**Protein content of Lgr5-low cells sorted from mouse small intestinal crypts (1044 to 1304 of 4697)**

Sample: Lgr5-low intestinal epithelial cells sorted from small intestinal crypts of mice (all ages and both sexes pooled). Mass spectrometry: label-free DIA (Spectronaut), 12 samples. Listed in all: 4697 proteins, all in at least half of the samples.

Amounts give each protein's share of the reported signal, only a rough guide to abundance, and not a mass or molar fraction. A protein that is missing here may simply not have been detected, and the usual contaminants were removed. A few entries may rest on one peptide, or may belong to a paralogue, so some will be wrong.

| gene | accession | protein | share (%) | detected in |
| --- | --- | --- | --- | --- |
| Hm13 | Q9D8V0 | Signal peptide peptidase | 0.015 | 12/12 |
| Adh5 | P28474 | Alcohol dehydrogenase class-3 | 0.015 | 12/12 |
| Alad | P10518 | Delta-aminolevulinic acid dehydratase | 0.015 | 12/12 |
| Fis1 | Q9CQ92 | Mitochondrial fission 1 protein | 0.015 | 12/12 |
| Srsf6 | Q3TWW8 | Serine/arginine-rich splicing factor 6 | 0.015 | 12/12 |
| Hdhd3 | Q9CYW4 | Haloacid dehalogenase-like hydrolase domain-containing protein 3 | 0.015 | 12/12 |
| Cab39 | Q06138 | Calcium-binding protein 39 | 0.015 | 12/12 |
| Eif3j1 | Q3UGC7 | Eukaryotic translation initiation factor 3 subunit J-A | 0.015 | 12/12 |
| B4galnt1 | Q09200 | Beta-1,4 N-acetylgalactosaminyltransferase 1 | 0.015 | 12/12 |
| Pde12 | Q3TIU4 | 2',5'-phosphodiesterase 12 | 0.014 | 12/12 |
| Hba | P01942 | Hemoglobin subunit alpha | 0.014 | 12/12 |
| Anxa5 | P48036 | Annexin A5 | 0.014 | 12/12 |
| Snrpa | Q62189 | U1 small nuclear ribonucleoprotein A | 0.014 | 12/12 |
| Aldh16a1 | Q571I9 | Aldehyde dehydrogenase family 16 member A1 | 0.014 | 12/12 |
| Nop56 | Q9D6Z1 | Nucleolar protein 56 | 0.014 | 12/12 |
| Prpf8 | Q99PV0 | Pre-mRNA-processing-splicing factor 8 | 0.014 | 12/12 |
| Tjp2 | Q9Z0U1 | Tight junction protein 2 | 0.014 | 12/12 |
| Srprb | P47758 | Signal recognition particle receptor subunit beta | 0.014 | 12/12 |
| Prkar2a | P12367 | cAMP-dependent protein kinase type II-alpha regulatory subunit | 0.014 | 12/12 |
| Pak1 | O88643 | Serine/threonine-protein kinase PAK 1 | 0.014 | 12/12 |
| Dynlrb1 | P62627 | Dynein light chain roadblock-type 1 | 0.014 | 12/12 |
| Slc16a1 | P53986 | Monocarboxylate transporter 1 | 0.014 | 12/12 |
| Kpna2 | P52293 | Importin subunit alpha-1 | 0.014 | 12/12 |
| Supt16h | Q920B9 | FACT complex subunit SPT16 | 0.014 | 12/12 |
| Asns | Q61024 | Asparagine synthetase [glutamine-hydrolyzing] | 0.014 | 12/12 |
| Arf5 | P84084 | ADP-ribosylation factor 5 | 0.014 | 12/12 |
| Psmc6 | P62334 | 26S proteasome regulatory subunit 10B | 0.014 | 12/12 |
| Hnf4a | P49698 | Hepatocyte nuclear factor 4-alpha | 0.014 | 12/12 |
| Mtpn | P62774 | Myotrophin | 0.014 | 12/12 |
| Khk | P97328 | Ketohexokinase | 0.014 | 12/12 |
| Ptms | Q9D0J8 | Parathymosin | 0.014 | 11/12 |
| Cox17 | P56394 | Cytochrome c oxidase copper chaperone | 0.014 | 12/12 |
| Mcm6 | P97311 | DNA replication licensing factor MCM6 | 0.014 | 12/12 |
| Rab3d | P35276 | Ras-related protein Rab-3D | 0.014 | 12/12 |
| Ptgr1 | Q91YR9 | Prostaglandin reductase 1 | 0.014 | 12/12 |
| Sf3a3 | Q9D554 | Splicing factor 3A subunit 3 | 0.014 | 12/12 |
| Ybx3 | Q9JKB3 | Y-box-binding protein 3 | 0.014 | 12/12 |
| Snx5 | Q9D8U8 | Sorting nexin-5 | 0.014 | 12/12 |
| Itgb1 | P09055 | Integrin beta-1 | 0.014 | 12/12 |
| Mcm4 | P49717 | DNA replication licensing factor MCM4 | 0.014 | 12/12 |
| Ddx1 | Q91VR5 | ATP-dependent RNA helicase DDX1 | 0.014 | 12/12 |
| Snx9 | Q91VH2 | Sorting nexin-9 | 0.014 | 12/12 |
| Ndufs2 | Q91WD5 | NADH dehydrogenase [ubiquinone] iron-sulfur protein 2, mitochondrial | 0.014 | 12/12 |
| Larp1 | Q6ZQ58 | La-related protein 1 | 0.014 | 12/12 |
| Stt3b | Q3TDQ1 | Dolichyl-diphosphooligosaccharide--protein glycosyltransferase subunit STT3B | 0.014 | 12/12 |
| Ivd | Q9JHI5 | Isovaleryl-CoA dehydrogenase, mitochondrial | 0.014 | 12/12 |
| Emc4 | Q9CZX9 | ER membrane protein complex subunit 4 | 0.014 | 12/12 |
| Plekhg3 | Q4VAC9 | Pleckstrin homology domain-containing family G member 3 | 0.014 | 12/12 |
| Pcnp | Q6P8I4 | PEST proteolytic signal-containing nuclear protein | 0.014 | 12/12 |
| Mapk1ip1l | Q8BH93 | MAPK-interacting and spindle-stabilizing protein-like | 0.014 | 12/12 |
| Trpm1 | Q2TV84 | Transient receptor potential cation channel subfamily M member 1 | 0.014 | 12/12 |
| Slc27a4 | Q91VE0 | Long-chain fatty acid transport protein 4 | 0.014 | 12/12 |
| Eif1ax | Q8BMJ3 | Eukaryotic translation initiation factor 1A, X-chromosomal | 0.014 | 12/12 |
| Magt1 | Q9CQY5 | Dolichyl-diphosphooligosaccharide--protein glycosyltransferase subunit MAGT1 | 0.014 | 12/12 |
| Ech1 | O35459 | Delta(3,5)-Delta(2,4)-dienoyl-CoA isomerase, mitochondrial | 0.014 | 12/12 |
| Mgst3 | Q9CPU4 | Glutathione S-transferase 3, mitochondrial | 0.014 | 12/12 |
| Dsg2 | O55111 | Desmoglein-2 | 0.014 | 12/12 |
| Ide | Q9JHR7 | Insulin-degrading enzyme | 0.014 | 12/12 |
| Anxa7 | Q07076 | Annexin A7 | 0.014 | 12/12 |
| Eif3e | P60229 | Eukaryotic translation initiation factor 3 subunit E | 0.014 | 12/12 |
| Suox | Q8R086 | Sulfite oxidase, mitochondrial | 0.014 | 12/12 |
| Tbca | P48428 | Tubulin-specific chaperone A | 0.014 | 12/12 |
| Reg4 | Q9D8G5 | Regenerating islet-derived protein 4 | 0.014 | 12/12 |
| Pbld1 | Q9DCG6 | Phenazine biosynthesis-like domain-containing protein 1 | 0.014 | 12/12 |
| Oxct1 | Q9D0K2 | Succinyl-CoA:3-ketoacid coenzyme A transferase 1, mitochondrial | 0.014 | 12/12 |
| Dynll2 | Q9D0M5 | Dynein light chain 2, cytoplasmic | 0.014 | 12/12 |
| Galk1 | Q9R0N0 | Galactokinase | 0.014 | 12/12 |
| Tubb2a | Q7TMM9 | Tubulin beta-2A chain | 0.014 | 12/12 |
| Ctsb | P10605 | Cathepsin B | 0.014 | 12/12 |
| Septin5 | Q9Z2Q6 | Septin-5 | 0.013 | 12/12 |
| Ndufv3 | Q8BK30 | NADH dehydrogenase [ubiquinone] flavoprotein 3, mitochondrial | 0.013 | 12/12 |
| Metap2 | O08663 | Methionine aminopeptidase 2 | 0.013 | 12/12 |
| Supt4h1a/Supt4h1b | P63271 | Transcription elongation factor SPT4-A | 0.013 | 12/12 |
| Gsta4 | P24472 | Glutathione S-transferase A4 | 0.013 | 12/12 |
| Eif3h | Q91WK2 | Eukaryotic translation initiation factor 3 subunit H | 0.013 | 12/12 |
| Ube2l3 | P68037 | Ubiquitin-conjugating enzyme E2 L3 | 0.013 | 12/12 |
| Vcl | Q64727 | Vinculin | 0.013 | 12/12 |
| Ndufs7 | Q9DC70 | NADH dehydrogenase [ubiquinone] iron-sulfur protein 7, mitochondrial | 0.013 | 12/12 |
| Coro2a | Q8C0P5 | Coronin-2A | 0.013 | 12/12 |
| Nup93 | Q8BJ71 | Nuclear pore complex protein Nup93 | 0.013 | 12/12 |
| Strap | Q9Z1Z2 | Serine-threonine kinase receptor-associated protein | 0.013 | 12/12 |
| Rpl29 | P47915 | Large ribosomal subunit protein eL29 | 0.013 | 12/12 |
| Csde1 | Q91W50 | Cold shock domain-containing protein E1 | 0.013 | 12/12 |
| Drg1 | P32233 | Developmentally-regulated GTP-binding protein 1 | 0.013 | 12/12 |
| Yars1 | Q91WQ3 | Tyrosine--tRNA ligase, cytoplasmic | 0.013 | 12/12 |
| Mrps33 | Q9D2R8 | Small ribosomal subunit protein mS33 | 0.013 | 12/12 |
| Apool | Q78IK4 | MICOS complex subunit Mic27 | 0.013 | 12/12 |
| Ap1m2 | Q9WVP1 | AP-1 complex subunit mu-2 | 0.013 | 12/12 |
| Myl1/Myl3 | P05977 | Myosin light chain 1/3, skeletal muscle isoform | 0.013 | 8/12 |
| Lamp1 | P11438 | Lysosome-associated membrane glycoprotein 1 | 0.013 | 12/12 |
| Pfkp | Q9WUA3 | ATP-dependent 6-phosphofructokinase, platelet type | 0.013 | 12/12 |
| Gatd3 | Q9D172 | Glutamine amidotransferase-like class 1 domain-containing protein 3, mitochondrial | 0.013 | 12/12 |
| Glb1 | P23780 | Beta-galactosidase | 0.013 | 12/12 |
| Alb | P07724 | Albumin | 0.013 | 12/12 |
| Ppa2 | Q91VM9 | Inorganic pyrophosphatase 2, mitochondrial | 0.013 | 12/12 |
| Ube2i | P63280 | SUMO-conjugating enzyme UBC9 | 0.013 | 12/12 |
| Ndufb11 | O09111 | NADH dehydrogenase [ubiquinone] 1 beta subcomplex subunit 11, mitochondrial | 0.013 | 12/12 |
| Acss1 | Q99NB1 | Acetyl-coenzyme A synthetase 2-like, mitochondrial | 0.013 | 12/12 |
| FAM120A | Q6A0A9 | Constitutive coactivator of PPAR-gamma-like protein 1 | 0.013 | 12/12 |
| Psmc4 | P54775 | 26S proteasome regulatory subunit 6B | 0.013 | 12/12 |
| Dync1li1 | Q8R1Q8 | Cytoplasmic dynein 1 light intermediate chain 1 | 0.013 | 12/12 |
| Nras | P08556 | GTPase NRas | 0.013 | 12/12 |
| Mars1 | Q68FL6 | Methionine--tRNA ligase, cytoplasmic | 0.013 | 12/12 |
| Pdia5 | Q921X9 | Protein disulfide-isomerase A5 | 0.013 | 12/12 |
| Gmps | Q3THK7 | GMP synthase [glutamine-hydrolyzing] | 0.013 | 12/12 |
| Emc2 | Q9CRD2 | ER membrane protein complex subunit 2 | 0.013 | 12/12 |
| Hmga1 | P17095 | High mobility group protein HMG-I/HMG-Y | 0.013 | 12/12 |
| Rdh11 | Q9QYF1 | Retinol dehydrogenase 11 | 0.013 | 12/12 |
| Nubpl | Q9CWD8 | Iron-sulfur cluster transfer protein NUBPL | 0.013 | 12/12 |
| Tm9sf4 | Q8BH24 | Transmembrane 9 superfamily member 4 | 0.013 | 12/12 |
| Rpl36a | P83882 | Large ribosomal subunit protein eL42 | 0.013 | 12/12 |
| Stx12 | Q9ER00 | Syntaxin-12 | 0.013 | 12/12 |
| Ndufb8 | Q9D6J5 | NADH dehydrogenase [ubiquinone] 1 beta subcomplex subunit 8, mitochondrial | 0.013 | 12/12 |
| Gale | Q8R059 | UDP-glucose 4-epimerase | 0.013 | 12/12 |
| Oxsr1 | Q6P9R2 | Serine/threonine-protein kinase OSR1 | 0.013 | 12/12 |
| Psmd14 | O35593 | 26S proteasome non-ATPase regulatory subunit 14 | 0.013 | 12/12 |
| Tfrc | Q62351 | Transferrin receptor protein 1 | 0.013 | 12/12 |
| Atp6v1a | P50516 | V-type proton ATPase catalytic subunit A | 0.013 | 12/12 |
| Rab1b | Q9D1G1 | Ras-related protein Rab-1B | 0.013 | 12/12 |
| Sec23a | Q01405 | Protein transport protein Sec23A | 0.013 | 12/12 |
| Cyfip1 | Q7TMB8 | Cytoplasmic FMR1-interacting protein 1 | 0.013 | 12/12 |
| Gmppa | Q922H4 | Mannose-1-phosphate guanylyltransferase regulatory subunit alpha | 0.013 | 12/12 |
| Iars2 | Q8BIJ6 | Isoleucine--tRNA ligase, mitochondrial | 0.013 | 12/12 |
| Bzw2 | Q91VK1 | eIF5-mimic protein 1 | 0.013 | 12/12 |
| Ndufs8 | Q8K3J1 | NADH dehydrogenase [ubiquinone] iron-sulfur protein 8, mitochondrial | 0.013 | 12/12 |
| Prodh | Q9WU79 | Proline dehydrogenase 1, mitochondrial | 0.013 | 12/12 |
| Psmd12 | Q9D8W5 | 26S proteasome non-ATPase regulatory subunit 12 | 0.013 | 12/12 |
| Pdxk | Q8K183 | Pyridoxal kinase | 0.013 | 12/12 |
| Sgta | Q8BJU0 | Small glutamine-rich tetratricopeptide repeat-containing protein alpha | 0.013 | 12/12 |
| Psmd6 | Q99JI4 | 26S proteasome non-ATPase regulatory subunit 6 | 0.013 | 12/12 |
| Dazap1 | Q9JII5 | DAZ-associated protein 1 | 0.013 | 12/12 |
| Bclaf1 | Q8K019 | Bcl-2-associated transcription factor 1 | 0.013 | 12/12 |
| Cops3 | O88543 | COP9 signalosome complex subunit 3 | 0.013 | 12/12 |
| Hp1bp3 | Q3TEA8 | Heterochromatin protein 1-binding protein 3 | 0.013 | 12/12 |
| Tm9sf3 | Q9ET30 | Transmembrane 9 superfamily member 3 | 0.013 | 12/12 |
| Bcl2l14 | Q9CPT0 | Apoptosis facilitator Bcl-2-like protein 14 | 0.012 | 12/12 |
| Fkbp8 | O35465 | Peptidyl-prolyl cis-trans isomerase FKBP8 | 0.012 | 12/12 |
| Timm23 | Q9WTQ8 | Mitochondrial import inner membrane translocase subunit Tim23 | 0.012 | 12/12 |
| Fuca2 | Q99KR8 | Plasma alpha-L-fucosidase | 0.012 | 12/12 |
| Iqgap2 | Q3UQ44 | Ras GTPase-activating-like protein IQGAP2 | 0.012 | 12/12 |
| Blvra | Q9CY64 | Biliverdin reductase A | 0.012 | 12/12 |
| Acad9 | Q8JZN5 | Complex I assembly factor ACAD9, mitochondrial | 0.012 | 12/12 |
| Tecr | Q9CY27 | Very-long-chain enoyl-CoA reductase | 0.012 | 12/12 |
| Psmd7 | P26516 | 26S proteasome non-ATPase regulatory subunit 7 | 0.012 | 12/12 |
| Parp1 | P11103 | Poly [ADP-ribose] polymerase 1 | 0.012 | 12/12 |
| Nono | Q99K48 | Non-POU domain-containing octamer-binding protein | 0.012 | 12/12 |
| Vps4b | P46467 | Vacuolar protein sorting-associated protein 4B | 0.012 | 12/12 |
| Olfm4 | Q3UZZ4 | Olfactomedin-4 | 0.012 | 12/12 |
| Igkc | P01837 | Immunoglobulin kappa constant | 0.012 | 12/12 |
| Dclk1 | Q9JLM8 | Serine/threonine-protein kinase DCLK1 | 0.012 | 12/12 |
| Plpbp | Q9Z2Y8 | Pyridoxal phosphate homeostasis protein | 0.012 | 12/12 |
| Matr3 | Q8K310 | Matrin-3 | 0.012 | 12/12 |
| Pgrmc2 | Q80UU9 | Membrane-associated progesterone receptor component 2 | 0.012 | 12/12 |
| Naxe | Q8K4Z3 | NAD(P)H-hydrate epimerase | 0.012 | 12/12 |
| Dpy30 | Q99LT0 | Protein dpy-30 homolog | 0.012 | 12/12 |
| Slain1 | Q68FF7 | SLAIN motif-containing protein 1 | 0.012 | 12/12 |
| Atp6v1b2 | P62814 | V-type proton ATPase subunit B, brain isoform | 0.012 | 12/12 |
| Ugp2 | Q91ZJ5 | UTP--glucose-1-phosphate uridylyltransferase | 0.012 | 12/12 |
| Gstt2 | Q61133 | Glutathione S-transferase theta-2 | 0.012 | 12/12 |
| Nucb2 | P81117 | Nucleobindin-2 | 0.012 | 12/12 |
| Mrps21 | P58059 | Small ribosomal subunit protein bS21m | 0.012 | 12/12 |
| Nutf2 | P61971 | Nuclear transport factor 2 | 0.012 | 12/12 |
| Znf207 | Q9JMD0 | BUB3-interacting and GLEBS motif-containing protein ZNF207 | 0.012 | 12/12 |
| Rangap1 | P46061 | Ran GTPase-activating protein 1 | 0.012 | 12/12 |
| Ilf2 | Q9CXY6 | Interleukin enhancer-binding factor 2 | 0.012 | 12/12 |
| Dnaja3 | Q99M87 | DnaJ homolog subfamily A member 3, mitochondrial | 0.012 | 12/12 |
| Dbnl | Q62418 | Drebrin-like protein | 0.012 | 12/12 |
| Usp4 | P35123 | Ubiquitin carboxyl-terminal hydrolase 4 | 0.012 | 12/12 |
| Ddx19a | Q61655 | ATP-dependent RNA helicase DDX19A | 0.012 | 12/12 |
| Mcm5 | P49718 | DNA replication licensing factor MCM5 | 0.012 | 12/12 |
| Get3 | O54984 | ATPase GET3 | 0.012 | 12/12 |
| Mrpl21 | Q9D1N9 | Large ribosomal subunit protein bL21m | 0.012 | 12/12 |
| Rrm1 | P07742 | Ribonucleoside-diphosphate reductase large subunit | 0.012 | 12/12 |
| Snrnp200 | Q6P4T2 | U5 small nuclear ribonucleoprotein 200 kDa helicase | 0.012 | 12/12 |
| Pdcd5 | P56812 | Programmed cell death protein 5 | 0.012 | 12/12 |
| Snx2 | Q9CWK8 | Sorting nexin-2 | 0.012 | 12/12 |
| Tomm70 | Q9CZW5 | Mitochondrial import receptor subunit TOM70 | 0.012 | 12/12 |
| Hnrnpdl | Q9Z130 | Heterogeneous nuclear ribonucleoprotein D-like | 0.012 | 12/12 |
| Tm9sf2 | P58021 | Transmembrane 9 superfamily member 2 | 0.012 | 12/12 |
| Srp68 | Q8BMA6 | Signal recognition particle subunit SRP68 | 0.012 | 12/12 |
| Cuta | Q9CQ89 | Protein CutA | 0.012 | 12/12 |
| Nsf | P46460 | Vesicle-fusing ATPase | 0.012 | 12/12 |
| Ube2k | P61087 | Ubiquitin-conjugating enzyme E2 K | 0.012 | 12/12 |
| Vta1 | Q9CR26 | Vacuolar protein sorting-associated protein VTA1 homolog | 0.012 | 12/12 |
| Calml4 | Q91WQ9 | Calmodulin-like protein 4 | 0.012 | 12/12 |
| Ube2h | P62257 | Ubiquitin-conjugating enzyme E2 H | 0.012 | 12/12 |
| Coq9 | Q8K1Z0 | Ubiquinone biosynthesis protein COQ9, mitochondrial | 0.012 | 12/12 |
| Timm50 | Q9D880 | Mitochondrial import inner membrane translocase subunit TIM50 | 0.012 | 12/12 |
| Blmh | Q8R016 | Bleomycin hydrolase | 0.012 | 12/12 |
| Ap2a1 | P17426 | AP-2 complex subunit alpha-1 | 0.012 | 12/12 |
| Pfdn6 | Q03958 | Prefoldin subunit 6 | 0.012 | 12/12 |
| Selenoi | Q80TA1 | Ethanolaminephosphotransferase 1 | 0.012 | 12/12 |
| Srsf5 | O35326 | Serine/arginine-rich splicing factor 5 | 0.012 | 12/12 |
| Dpp4 | P28843 | Dipeptidyl peptidase 4 | 0.012 | 12/12 |
| Ptges2 | Q8BWM0 | Prostaglandin E synthase 2 | 0.012 | 12/12 |
| Srp14 | P16254 | Signal recognition particle 14 kDa protein | 0.012 | 12/12 |
| Mrps34 | Q9JIK9 | Small ribosomal subunit protein mS34 | 0.012 | 12/12 |
| Casp6 | O08738 | Caspase-6 | 0.012 | 12/12 |
| Asph | Q8BSY0 | Aspartyl/asparaginyl beta-hydroxylase | 0.012 | 12/12 |
| Apmap | Q9D7N9 | Adipocyte plasma membrane-associated protein | 0.012 | 12/12 |
| Srsf10 | Q9R0U0 | Serine/arginine-rich splicing factor 10 | 0.011 | 12/12 |
| Ifi27l2b | Q8VC49 | Interferon alpha-inducible protein 27-like protein 2B | 0.011 | 12/12 |
| Itgb4 | A2A863 | Integrin beta-4 | 0.011 | 12/12 |
| Psmb7 | P70195 | Proteasome subunit beta type-7 | 0.011 | 12/12 |
| Eml4 | Q3UMY5 | Echinoderm microtubule-associated protein-like 4 | 0.011 | 12/12 |
| Aimp2 | Q8R010 | Aminoacyl tRNA synthase complex-interacting multifunctional protein 2 | 0.011 | 12/12 |
| Slc25a15 | Q9WVD5 | Mitochondrial ornithine transporter 1 | 0.011 | 12/12 |
| Hmgcl | P38060 | Hydroxymethylglutaryl-CoA lyase, mitochondrial | 0.011 | 12/12 |
| Dcps | Q9DAR7 | m7GpppX diphosphatase | 0.011 | 12/12 |
| Gcg | P55095 | Pro-glucagon | 0.011 | 12/12 |
| Btf3l4 | Q9CQH7 | Transcription factor BTF3 homolog 4 | 0.011 | 12/12 |
| Cad | B2RQC6 | Multifunctional protein CAD | 0.011 | 12/12 |
| Fahd1 | Q8R0F8 | Oxaloacetate tautomerase FAHD1, mitochondrial | 0.011 | 12/12 |
| Fkbp3 | Q62446 | Peptidyl-prolyl cis-trans isomerase FKBP3 | 0.011 | 12/12 |
| Smarca5 | Q91ZW3 | SWI/SNF-related matrix-associated actin-dependent regulator of chromatin subfamily A member 5 | 0.011 | 12/12 |
| Psmb5 | O55234 | Proteasome subunit beta type-5 | 0.011 | 12/12 |
| Snx3 | O70492 | Sorting nexin-3 | 0.011 | 12/12 |
| Cyp2b10 | P12791 | Cytochrome P450 2B10 | 0.011 | 12/12 |
| Trim31 | Q8R0K2 | E3 ubiquitin-protein ligase TRIM31 | 0.011 | 12/12 |
| Gne | Q91WG8 | Bifunctional UDP-N-acetylglucosamine 2-epimerase/N-acetylmannosamine kinase | 0.011 | 12/12 |
| Rtn1 | Q8K0T0 | Reticulon-1 | 0.011 | 12/12 |
| Uchl3 | Q9JKB1 | Ubiquitin carboxyl-terminal hydrolase isozyme L3 | 0.011 | 12/12 |
| Rdh7 | O88451 | Retinol dehydrogenase 7 | 0.011 | 12/12 |
| Atad1 | Q9D5T0 | Outer mitochondrial transmembrane helix translocase | 0.011 | 12/12 |
| Pafah1b1 | P63005 | Platelet-activating factor acetylhydrolase IB subunit beta | 0.011 | 12/12 |
| Septin7 | O55131 | Septin-7 | 0.011 | 12/12 |
| Lclat1 | Q3UN02 | Lysocardiolipin acyltransferase 1 | 0.011 | 12/12 |
| Ap1g2 | O88512 | AP-1 complex subunit gamma-like 2 | 0.011 | 12/12 |
| Ccar1 | Q8CH18 | Cell division cycle and apoptosis regulator protein 1 | 0.011 | 12/12 |
| Gar1 | Q9CY66 | H/ACA ribonucleoprotein complex subunit 1 | 0.011 | 12/12 |
| Mri1 | Q9CQT1 | Methylthioribose-1-phosphate isomerase | 0.011 | 12/12 |
| Ythdf3 | Q8BYK6 | YTH domain-containing family protein 3 | 0.011 | 12/12 |
| Endog | O08600 | Endonuclease G, mitochondrial | 0.011 | 12/12 |
| Ube2d3 | P61079 | Ubiquitin-conjugating enzyme E2 D3 | 0.011 | 12/12 |
| Trim23 | Q8BGX0 | E3 ubiquitin-protein ligase TRIM23 | 0.011 | 12/12 |
| Man2a1 | P27046 | Alpha-mannosidase 2 | 0.011 | 12/12 |
| Creld2 | Q9CYA0 | Protein disulfide isomerase Creld2 | 0.011 | 12/12 |
| Adsl | P54822 | Adenylosuccinate lyase | 0.011 | 12/12 |
| Rpl36 | P47964 | Large ribosomal subunit protein eL36 | 0.011 | 12/12 |
| Pgm3 | Q9CYR6 | Phosphoacetylglucosamine mutase | 0.011 | 12/12 |
| Ipo7 | Q9EPL8 | Importin-7 | 0.011 | 12/12 |
| Smarca1 | Q6PGB8 | SWI/SNF-related matrix-associated actin-dependent regulator of chromatin subfamily A member 1 | 0.011 | 12/12 |
| Aars1 | Q8BGQ7 | Alanine--tRNA ligase, cytoplasmic | 0.011 | 12/12 |
| Cmas | Q99KK2 | N-acylneuraminate cytidylyltransferase | 0.011 | 12/12 |
| Cisd2 | Q9CQB5 | CDGSH iron-sulfur domain-containing protein 2 | 0.011 | 12/12 |
| Aldh6a1 | Q9EQ20 | Methylmalonate-semialdehyde/malonate-semialdehyde dehydrogenase [acylating], mitochondrial | 0.011 | 12/12 |
| Pafah1b2 | Q61206 | Platelet-activating factor acetylhydrolase IB subunit alpha2 | 0.011 | 12/12 |
| Itga6 | Q61739 | Integrin alpha-6 | 0.011 | 12/12 |
| Fbh1 | Q8K2I9 | F-box DNA helicase 1 | 0.011 | 12/12 |
| Cdc5l | Q6A068 | Cell division cycle 5-like protein | 0.011 | 12/12 |
| Stx7 | O70439 | Syntaxin-7 | 0.011 | 12/12 |
| Timm44 | O35857 | Mitochondrial import inner membrane translocase subunit TIM44 | 0.011 | 12/12 |
| Coa3 | Q9D2R6 | Cytochrome c oxidase assembly factor 3 homolog, mitochondrial | 0.011 | 12/12 |
| Rcor1 | Q8CFE3 | REST corepressor 1 | 0.011 | 12/12 |
| Mrps23 | Q8VE22 | Small ribosomal subunit protein mS23 | 0.011 | 12/12 |
| Camk2d | Q6PHZ2 | Calcium/calmodulin-dependent protein kinase type II subunit delta | 0.011 | 12/12 |
| Afg3l2 | Q8JZQ2 | Mitochondrial inner membrane m-AAA protease component AFG3L2 | 0.011 | 12/12 |
| Rbm47 | Q91WT8 | RNA-binding protein 47 | 0.011 | 12/12 |
| Pitpna | P53810 | Phosphatidylinositol transfer protein alpha isoform | 0.011 | 12/12 |
| Ap2s1 | P62743 | AP-2 complex subunit sigma | 0.011 | 12/12 |
| Hic2 | Q9JLZ6 | Hypermethylated in cancer 2 protein | 0.011 | 12/12 |